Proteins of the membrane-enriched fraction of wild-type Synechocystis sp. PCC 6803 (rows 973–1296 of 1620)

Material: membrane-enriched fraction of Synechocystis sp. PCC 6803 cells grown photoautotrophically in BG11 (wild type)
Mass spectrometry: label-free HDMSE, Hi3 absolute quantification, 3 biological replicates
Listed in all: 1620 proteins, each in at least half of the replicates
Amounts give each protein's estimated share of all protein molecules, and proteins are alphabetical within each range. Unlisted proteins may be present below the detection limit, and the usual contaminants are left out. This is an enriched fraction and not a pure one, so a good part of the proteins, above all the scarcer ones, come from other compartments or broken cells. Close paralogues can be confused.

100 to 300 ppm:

| Gene | Protein |
| --- | --- |
| argF | Ornithine carbamoyltransferase |
| arsI2/arsI1 | Arsenate reductase ArsI2 |
| ctpB | Carboxyl-terminal protease |
| cydA | Cytochrome oxidase d subunit I |
| cysH | Phosphoadenosine 5'-phosphosulfate reductase |
| ddpX | D-alanyl-D-alanine dipeptidase |
| def | Peptide deformylase |
| fbp | Fructose-1,6-bisphosphatase class 1 |
| glcD | Glycolate oxidase subunit GlcD |
| hglK | HglK |
| hisC | Histidinol-phosphate aminotransferase |
| hisG | ATP phosphoribosyltransferase |
| lmbP | LmbP protein |
| malQ | 4-alpha-glucanotransferase |
| nadK2 | NAD kinase 2 |
| natA | Conserved component of ABC transporter for natural amino acids |
| pdxH | Pyridoxine/pyridoxamine 5'-phosphate oxidase |
| pdxJ | Pyridoxine 5'-phosphate synthase |
| phaC | Poly(3-hydroxyalkanoate) polymerase subunit PhaC |
| proC | Pyrroline-5-carboxylate reductase |
| rfbU | Mannosyltransferase B |
| ribBA | Riboflavin biosynthesis protein RibBA |
| sll0007 | Sll0007 protein |
| sll0033 | Sll0033 protein |
| sll0069 | Sll0069 protein |
| sll0325 | Sll0325 protein |
| sll0493 | Sll0493 protein |
| sll0596 | Sll0596 protein |
| sll0749 | Sll0749 protein |
| sll0877 | Sll0877 protein |
| sll0931 | Sll0931 protein |
| sll1039 | Sll1039 protein |
| sll1628 | Sll1628 protein |
| sll5059 | Two-component response regulator |
| slr0184 | Slr0184 protein |
| slr0251 | ABC transporter |
| slr0740 | Slr0740 protein |
| slr0842 | Slr0842 protein |
| slr0904 | Slr0904 protein |
| slr0938 | Slr0938 protein |
| slr1024 | Slr1024 protein |
| slr1143 | Slr1143 protein |
| slr1207 | Slr1207 protein |
| slr1208 | Short-chain alcohol dehydrogenase family |
| slr1260 | Slr1260 protein |
| slr1571 | Slr1571 protein |
| slr1668 | Slr1668 protein |
| slr1739 | Photosystem II reaction center Psb28 protein |
| slr1772 | Slr1772 protein |
| slr1800 | Slr1800 protein |
| slr1861 | Slr1861 protein |
| slr1940 | Slr1940 protein |
| slr2123 | D-isomer specific 2-hydroxyacid dehydrogenase family |
| spkC | Serine/threonine-protein kinase C |
| ssl0788 | Ssl0788 protein |
| txlA | Thiol:disulfide interchange protein TxlA homolog |

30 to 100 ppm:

| Gene | Description |
| --- | --- |
| ank | Erythroid ankyrin |
| aroK | Shikimate kinase |
| bcp | Bacterioferritin comigratory protein |
| bioB | Biotin synthase |
| bioU | (S)-8-amino-7-oxononanoate synthase BioU |
| bvdR | Biliverdin reductase |
| cbiX | Sirohydrochlorin cobaltochelatase |
| ccmN | Carboxysome assembly protein CcmN |
| ccmO | Carboxysome assembly protein CcmO |
| ccmP | Carboxysome shell protein CcmP |
| ccsA | Cytochrome c biogenesis protein CcsA |
| cefD | Isopenicillin N epimerase |
| cph2 | Phytochrome-like protein cph2 |
| crtX | Zeaxanthin glucosyl transferase |
| cugP | UTP--glucose-1-phosphate uridylyltransferase |
| cysK | Cysteine synthase |
| dapA | 4-hydroxy-tetrahydrodipicolinate synthase |
| deoC | Deoxyribose-phosphate aldolase |
| desA | sn-1 oleoyl-lipid 12-desaturase |
| dfrA | Putative dihydroflavonol 4-reductase |
| dnaJ2 | Chaperone protein DnaJ 2 |
| dspA | Drug sensory protein A |
| dtd3 | D-aminoacyl-tRNA deacylase |
| era | GTPase Era |
| fmt | Methionyl-tRNA formyltransferase |
| folC | Folyl-polyglutamate synthetase |
| frdA | Succinate dehydrogenase flavoprotein subunit |
| frmA | S-(hydroxymethyl)glutathione dehydrogenase |
| gcvP | Glycine dehydrogenase (decarboxylating) |
| ggtA | Osmoprotective compounds uptake ATP-binding protein GgtA |
| glpK | Glycerol kinase |
| gspF | General secretion pathway protein F |
| hhoB | Putative serine protease HhoB |
| hisF | Imidazole glycerol phosphate synthase subunit HisF |
| hisH | Imidazole glycerol phosphate synthase subunit HisH |
| ispF | 2-C-methyl-D-erythritol 2,4-cyclodiphosphate synthase |
| kaiA | Circadian clock oscillator protein KaiA |
| lepB2 | Probable signal peptidase I-2 |
| lipA1 | Lipoyl synthase 1 |
| lpxC | UDP-3-O-acyl-N-acetylglucosamine deacetylase |
| lytB | Amidase enhancer |
| malK | Cytoplasmic membrane protein for maltose uptake |
| MgdE | Monoglucosyldiacylglycerol epimerase |
| minC | Probable septum site-determining protein MinC |
| minE | Putative cell division topological specificity factor |
| mltA | Membrane-bound lytic transglycosylase A |
| moaC/mobA | Molybdenum cofactor biosynthesis bifunctional protein |
| morR | MorR protein |
| mrcA | Penicillin-binding protein 1B |
| msrA1 | Peptide methionine sulfoxide reductase MsrA 1 |
| murA | UDP-N-acetylglucosamine 1-carboxyvinyltransferase |
| murB | UDP-N-acetylenolpyruvoylglucosamine reductase |
| murG | UDP-N-acetylglucosamine--N-acetylmuramyl-(pentapeptide) pyrophosphoryl-undecaprenol N-acetylglucosamine transferase |
| mutM | Formamidopyrimidine-DNA glycosylase |
| mutT | Mutator MutT protein |
| nadB | L-aspartate oxidase |
| nadK1 | NAD kinase 1 |
| ndhF | NAD(P)H-quinone oxidoreductase chain 5 |
| pacS | Probable copper-transporting ATPase PacS |
| phaA | Acetyl-CoA acetyltransferase |
| phrA | Deoxyribodipyrimidine photo-lyase |
| plsY | Glycerol-3-phosphate acyltransferase |
| pmbA | PmbA protein |
| pntB | NAD(P) transhydrogenase subunit beta |
| ppsA | Phosphoenolpyruvate synthase |
| preA | Prenyl transferase |
| proB | Glutamate 5-kinase |
| pstA | Phosphate transport system permease protein PstA |
| pstC | Phosphate transport system permease protein |
| purU | Formyltetrahydrofolate deformylase |
| pyrC' | Probable dihydroorotase-like protein |
| queC | 7-cyano-7-deazaguanine synthase |
| queF | NADPH-dependent 7-cyano-7-deazaguanine reductase |
| rfbF | Alpha-D-glucose-1-phosphate cytidylyltransferase |
| rfbJ | RfbJ protein |
| ribH | 6,7-dimethyl-8-ribityllumazine synthase |
| rpaA | DNA-binding dual master transcriptional regulator RpaA |
| rpmI | Large ribosomal subunit protein bL35 |
| rpoD | RNA polymerase sigma factor |
| rsmG | Ribosomal RNA small subunit methyltransferase G |
| rsmH | Ribosomal RNA small subunit methyltransferase H |
| sfsA | Sugar fermentation stimulation protein homolog |
| sll0005 | Uncharacterized protein sll0005 |
| sll0040 | Sll0040 protein |
| sll0044 | Sll0044 protein |
| sll0051 | Sll0051 protein |
| sll0100 | Probable hydrolase sll0100 |
| sll0142 | Cation or drug efflux system protein |
| sll0254 | Sll0254 protein |
| sll0260 | UPF0053 protein sll0260 |
| sll0301 | Sll0301 protein |
| sll0376 | Sll0376 protein |
| sll0396 | OmpR subfamily |
| sll0410 | Putative esterase sll0410 |
| sll0412 | UPF0754 thylakoid membrane protein sll0412 |
| sll0413 | Sll0413 protein |
| sll0415 | Uncharacterized ABC transporter ATP-binding protein sll0415 |
| sll0441 | Sll0441 protein |
| sll0447 | Sll0447 protein |
| sll0489 | ABC transporter |
| sll0564 | Sll0564 protein |
| sll0615 | GDT1-like protein sll0615 |
| sll0639 | Sll0639 protein |
| sll0649 | OmpR subfamily |
| sll0752 | Sll0752 protein |
| sll0905 | Nucleoside triphosphate pyrophosphatase |
| sll0912 | ABC transporter |
| sll0995 | Sll0995 protein |
| sll1054 | Sll1054 protein |
| sll1080 | Sll1080 protein |
| sll1084 | Sll1084 protein |
| sll1089 | Sll1089 protein |
| sll1142 | Sll1142 protein |
| sll1173 | Sll1173 protein |
| sll1220 | Potential NAD-reducing hydrogenase subunit |
| sll1239 | Sll1239 protein |
| sll1252 | Sll1252 protein |
| sll1258 | Sll1258 protein |
| sll1271 | Sll1271 protein |
| sll1289 | Sll1289 protein |
| sll1290 | Uncharacterized ribonuclease sll1290 |
| sll1291 | PatA subfamily |
| sll1293 | Sll1293 protein |
| sll1298 | Putative carboxymethylenebutenolidase |
| sll1330 | OmpR subfamily |
| sll1367 | Sll1367 protein |
| sll1371 | Catabolite gene activator protein |
| sll1377 | Beta-monoglucosyldiacylglycerol synthase |
| sll1378 | Sll1378 protein |
| sll1424 | Sll1424 protein |
| sll1481 | Sll1481 protein |
| sll1524 | Sll1524 protein |
| sll1537 | Sll1537 protein |
| sll1542 | Sll1542 protein |
| sll1550 | Sll1550 protein |
| sll1555 | Hybrid sensory kinase |
| sll1570 | Sll1570 protein |
| sll1634 | Sll1634 protein |
| sll1640 | Sll1640 protein |
| sll1696 | Sll1696 protein |
| sll1697 | Thylakoid-associated protein sll1697 |
| sll1775 | Sll1775 protein |
| sll1783 | Uncharacterized protein sll1783 |
| sll1848 | 1-acyl-sn-glycerol-3-phosphate acyltransferase |
| sll1871 | Sensory transduction histidine kinase |
| sll1884 | Sll1884 protein |
| sll1888 | Sensory transduction histidine kinase |
| sll1895 | Uncharacterized protein sll1895 |
| sll1906 | 44.5 kD bacteriochlorophyll synthase subunit |
| sll1927 | ABC transporter |
| sll1950 | Sll1950 protein |
| sll1951 | S-layer protein |
| sll1967 | Uncharacterized RNA methyltransferase sll1967 |
| sll2009 | Processing protease |
| sll5066 | Sll5066 protein |
| sll5079 | Sll5079 protein |
| sll6036 | ParA family chromosome partitioning protein |
| sll6055 | Sll6055 protein |
| sll7044 | Sll7044 protein |
| sll7062 | CRISPR system ring nuclease SSO1393-like domain-containing protein |
| sll7070 | Uncharacterized protein |
| slr0007 | Slr0007 protein |
| slr0031 | Slr0031 protein |
| slr0065 | Slr0065 protein |
| slr0081 | OmpR subfamily |
| slr0148 | Ferredoxin |
| slr0168 | Slr0168 protein |
| slr0226 | Slr0226 protein |
| slr0229 | Uncharacterized oxidoreductase slr0229 |
| slr0243 | Slr0243 protein |
| slr0250 | Slr0250 protein |
| slr0267 | Ribosome biogenesis GTPase A |
| slr0280 | Slr0280 protein |
| slr0455 | Slr0455 protein |
| slr0484 | Sensory transduction histidine kinase |
| slr0545 | Auxin-induced protein |
| slr0658 | Slr0658 protein |
| slr0689 | Slr0689 protein |
| slr0723 | Slr0723 protein |
| slr0727 | Slr0727 protein |
| slr0806 | Slr0806 protein |
| slr0818 | Slr0818 protein |
| slr0865 | Slr0865 protein |
| slr0872 | Slr0872 protein |
| slr0941 | Slr0941 protein |
| slr0992 | Putative tRNA (cytidine(34)-2'-O)-methyltransferase |
| slr1034 | Thylakoid-associated single-stranded DNA-binding protein slr1034 |
| slr1041 | PatA subfamily |
| slr1063 | Slr1063 protein |
| slr1065 | Slr1065 protein |
| slr1076 | Slr1076 protein |
| slr1098 | Slr1098 protein |
| slr1101 | Universal stress protein Slr1101 |
| slr1149 | ABC transporter |
| slr1173 | Slr1173 protein |
| slr1177 | Slr1177 protein |
| slr1194 | Slr1194 protein |
| slr1195 | Slr1195 protein |
| slr1218 | Slr1218 protein |
| slr1263 | Slr1263 protein |
| slr1287 | Slr1287 protein |
| slr1338 | Slr1338 protein |
| slr1353 | Uncharacterized protein slr1353 |
| slr1362 | Slr1362 protein |
| slr1395 | Slr1395 protein |
| slr1411 | Putative nickel insertion protein |
| slr1437 | Slr1437 protein |
| slr1444 | Slr1444 protein |
| slr1468 | Tymocyte protein cThy28kD |
| slr1505 | Slr1505 protein |
| slr1515 | Slr1515 protein |
| slr1535 | Slr1535 protein |
| slr1565 | Uncharacterized protein slr1565 |
| slr1588 | Regulatory components of sensory transduction system |
| slr1597 | Slr1597 protein |
| slr1600 | Slr1600 protein |
| slr1603 | Slr1603 protein |
| slr1644 | Slr1644 protein |
| slr1657 | PleD gene product |
| slr1658 | Slr1658 protein |
| slr1659 | Slr1659 protein |
| slr1721 | Slr1721 protein |
| slr1732 | Slr1732 protein |
| slr1768 | Slr1768 protein |
| slr1815 | Slr1815 protein |
| slr1816 | Slr1816 protein |
| slr1821 | Putative zinc metalloprotease slr1821 |
| slr1847 | Nucleoid-associated protein slr1847 |
| slr1870 | Slr1870 protein |
| slr1900 | Slr1900 protein |
| slr1916 | Esterase |
| slr1924 | D-alanyl-D-alanine carboxypeptidase |
| slr1928 | Slr1928 protein |
| slr1968 | Slr1968 protein |
| slr1971 | Slr1971 protein |
| slr1983 | Regulatory components of sensory transduction system |
| slr2004 | Slr2004 protein |
| slr2025 | Slr2025 protein |
| slr2047 | PhoH-like protein |
| slr2053 | Slr2053 protein |
| slr5110 | Uncharacterized protein |
| slr6015 | Slr6015 protein |
| slr6016 | Slr6016 protein |
| slr6042 | Slr6042 protein |
| slr6050 | Slr6050 protein |
| slr6110 | Slr6110 protein |
| slr7011 | CRISPR-associated protein Csc3 |
| slr7012 | Slr7012 protein |
| slr7060 | Slr7060 protein |
| slr8015 | ParA family plasmid partitioning protein |
| slt | Soluble lytic transglycosylase |
| speB1 | N(1)-aminopropylagmatine ureohydrolase |
| sphS | Regulation of the phosphate regulon |
| spoT | Probable guanosine-3',5'-bis(diphosphate) 3'-pyrophosphohydrolase |
| ssl5113 | Uncharacterized protein |
| ssr0693 | Ssr0693 protein |
| ssr2406 | Ssr2406 protein |
| suhB | Inositol-1-monophosphatase |
| surE | 5'-nucleotidase SurE |
| tar | Methyl-accepting chemotaxis protein II |
| trpG | Anthranilate synthase component II |
| uppS | Isoprenyl transferase |
| uvrB | UvrABC system protein B |
| xthA | Exodeoxyribonuclease III |
| ycf23 | Ycf23 protein |
| ycf35 | Ycf35 |
| ycf38 | Transport permease protein |
| ydiU | Protein nucleotidyltransferase YdiU |